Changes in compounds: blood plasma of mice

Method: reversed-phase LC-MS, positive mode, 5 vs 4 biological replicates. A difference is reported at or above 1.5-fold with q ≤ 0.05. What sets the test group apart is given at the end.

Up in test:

| metabolite | fold change | replicates agreeing | q |
| --- | --- | --- | --- |
| Cystine | 2.8× | 5/5 | 0.003 |
| Spermidine | 2.6× | 5/5 | 0.01 |
| Glutathione disulfide | 2.5× | 5/5 | 0.007 |
| Kynurenine | 2.5× | 5/5 | 0.007 |
| S-Glutathionylcysteine | 2.3× | 5/5 | 0.003 |
| Indoxyl | 2.2× | 5/5 | 0.007 |
| Glutathione | 2× | 5/5 | 0.007 |
| Aspartic acid | 2× | 5/5 | 0.01 |

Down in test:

| metabolite | fold change | replicates agreeing | q |
| --- | --- | --- | --- |
| Pyridoxal | 3.6× | 5/5 | 0.01 |
| Serotonin | 2.9× | 4/4 | 0.007 |
| Indole-3-acetaldehyde | 2.9× | 5/5 | 0.01 |
| IDP | 1.8× | 5/5 | 0.03 |
| Acetylcholine | 1.7× | 5/5 | 0.04 |

What differed: 11 Gy irradiation vs not irradiated, saline-infused. Saline-infused mice were given 11 Gy of total-body Cs-137 gamma irradiation in two fractions three hours apart, or no irradiation. Plasma was sampled four days later and analysed by positive-mode LC-MS. At this dose the bone marrow is ablated and the gut lining is damaged.

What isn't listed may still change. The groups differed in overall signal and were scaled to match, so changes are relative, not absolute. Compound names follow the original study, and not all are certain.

Several thiol-redox metabolites rise: cystine, glutathione, glutathione disulfide and the mixed disulfide S-glutathionylcysteine. Kynurenine and the polyamine spermidine also go up, while pyridoxal, serotonin and indole-3-acetaldehyde fall. Plasma serotonin comes largely from platelets, so its fall may partly reflect marrow injury.